## Serine hydrolase activity-based probe enrichment from human tumor-adjacent lung tissue versus no-probe control

Small pieces of normal lung tissue adjacent to non-small cell lung tumors were incubated right after surgery with a serine hydrolase-directed activity-based probe or with buffer alone. The probe covalently tags only catalytically active serine hydrolases, such as lipases, esterases and serine proteases. Tagged proteins were then clicked to a biotin linker and captured on streptavidin, so proteins recovered more strongly with the probe than from the buffer-only control are candidate active enzymes.

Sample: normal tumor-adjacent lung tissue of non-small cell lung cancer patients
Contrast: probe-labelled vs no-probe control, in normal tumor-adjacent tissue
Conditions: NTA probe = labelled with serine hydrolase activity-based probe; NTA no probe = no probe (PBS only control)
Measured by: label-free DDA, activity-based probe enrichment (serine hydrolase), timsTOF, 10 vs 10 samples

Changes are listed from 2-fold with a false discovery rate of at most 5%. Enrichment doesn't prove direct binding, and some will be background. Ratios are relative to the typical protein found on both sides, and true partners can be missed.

Of 472 proteins tested, 64 were enriched.

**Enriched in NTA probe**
gene	protein_name	fold	consistent_replicates
CES1	Liver carboxylesterase 1	16×	7/7
APOA1	Apolipoprotein A-I	14×	9/9
APOB	Apolipoprotein B-100	9.7×	4/4
TPSAB1/TPSB2	Tryptase alpha/beta-1	7×	7/7
EPHX1	Epoxide hydrolase 1	4.3×	5/5
SAMHD1	Deoxynucleoside triphosphate triphosphohydrolase SAMHD1	4.3×	2/2
FN1	Fibronectin	4.1×	2/2
XRCC5	X-ray repair cross-complementing protein 5	4×	2/2
TCP1	T-complex protein 1 subunit alpha	4×	2/2
SLC25A5	ADP/ATP translocase 2	3.9×	2/2
ESD	S-formylglutathione hydrolase	3.7×	6/6
ACTN1	Alpha-actinin-1	3.7×	5/5
APOE	Apolipoprotein E	3.6×	2/2
MFAP4	Microfibril-associated glycoprotein 4	3.6×	2/2
CTSG	Cathepsin G	3.3×	5/5
ATP1A1	Sodium/potassium-transporting ATPase subunit alpha-1	3×	6/6
PRKDC	DNA-dependent protein kinase catalytic subunit	2.9×	2/2
ATP5F1A	ATP synthase F(1) complex subunit alpha, mitochondrial	2.7×	10/10
FASN	Fatty acid synthase	2.7×	4/4
ITIH4	Inter-alpha-trypsin inhibitor heavy chain H4	2.6×	2/2
RPS18	Small ribosomal subunit protein uS13	2.6×	2/2
ALDH1A1	Aldehyde dehydrogenase 1A1	2.5×	10/10
PTBP1	Polypyrimidine tract-binding protein 1	2.5×	4/4
TGM2	Protein-glutamine gamma-glutamyltransferase 2	2.4×	7/9
GDI2	Rab GDP dissociation inhibitor beta	2.4×	8/8
COL6A3	Collagen alpha-3(VI) chain	2.4×	8/10
RAB11B/RAB11A	Ras-related protein Rab-11B	2.4×	2/2
HSD17B4	Peroxisomal multifunctional enzyme type 2	2.4×	5/5
RPLP0/RPLP0P6	Large ribosomal subunit protein uL10	2.4×	3/3
CCT3	T-complex protein 1 subunit gamma	2.4×	2/2
ARPC2	Actin-related protein 2/3 complex subunit 2	2.3×	2/2
FERMT2	Fermitin family homolog 2	2.3×	3/3
ACTC1/ACTA1	Actin, alpha cardiac muscle 1	2.2×	6/8
STX7	Syntaxin-7	2.2×	2/2
WARS1	Tryptophan--tRNA ligase, cytoplasmic	2.1×	7/7
PSMB1	Proteasome subunit beta type-1	2.1×	4/4
YWHAZ	14-3-3 protein zeta/delta	2.1×	10/10
ANXA6	Annexin A6	2.1×	9/9
PDCD6IP	Programmed cell death 6-interacting protein	2.1×	2/2
CYB5R3	NADH-cytochrome b5 reductase 3	2.1×	5/5
ACTR2	Actin-related protein 2	2.1×	3/3
VAT1	Synaptic vesicle membrane protein VAT-1 homolog	2.1×	5/5
PPIB	Peptidyl-prolyl cis-trans isomerase B	2.1×	5/5
SERPINB6	Serpin B6	2.1×	4/4
HSPD1	60 kDa heat shock protein, mitochondrial	2×	3/3
PSMB4	Proteasome subunit beta type-4	2×	3/3
SERPINB1	Leukocyte elastase inhibitor	2×	6/6

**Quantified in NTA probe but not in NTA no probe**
gene	protein	replicates_detected
SLC25A3	Solute carrier family 25 member 3	8/10
APOA2	Apolipoprotein A-II	10/10
AFM	Afamin	10/10
ORM1	Alpha-1-acid glycoprotein 1	9/10
DPP7	Dipeptidyl peptidase 2	8/10
ATP2B4/ATP2B2/ATP2B3	Plasma membrane calcium-transporting ATPase 4	8/10
RTN4	Reticulon-4	9/10
ABHD10	Palmitoyl-protein thioesterase ABHD10, mitochondrial	10/10
PSMB10	Proteasome subunit beta type-10	10/10
LYPLA1	Acyl-protein thioesterase 1	10/10
MGLL	Monoglyceride lipase	9/10
BCAP31	B-cell receptor-associated protein 31	9/10
PREP	Prolyl endopeptidase	10/10
ORM2	Alpha-1-acid glycoprotein 2	10/10
FAH	Fumarylacetoacetase	9/10
RRAS	Ras-related protein R-Ras	8/10
VDAC2	Non-selective voltage-gated ion channel VDAC2	8/10

Many enriched proteins are serine hydrolases, including carboxylesterase CES1, S-formylglutathione hydrolase ESD, mast-cell tryptase, cathepsin G, the thioesterase-containing fatty acid synthase, and the lipid hydrolases MGLL, LYPLA1 and ABHD10, several of which were not detected without probe. Alongside them are abundant non-hydrolases such as apolipoproteins, fibronectin, ribosomal and chaperonin proteins, which are more likely nonspecific or indirect binders captured on the beads. Plasma proteins like APOA1, APOB, afamin and ORM1 also reflect blood retained in the lung tissue.